**DDX39B RNA helicase in Felis catus**

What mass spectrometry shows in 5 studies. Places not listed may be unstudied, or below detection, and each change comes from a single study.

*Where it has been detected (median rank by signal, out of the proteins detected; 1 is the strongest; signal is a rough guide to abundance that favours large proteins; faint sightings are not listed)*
- oocytes: #560 of 3200 (1 study)
- renal medulla: #520 of 2400 (1 study)
- renal cortex: #560 of 2600 (1 study)
- blood serum: #790 of 1600 (1 study)
- brain: #730 of 1300 (1 study)
- connective tissue: #860 of 1800 (1 study)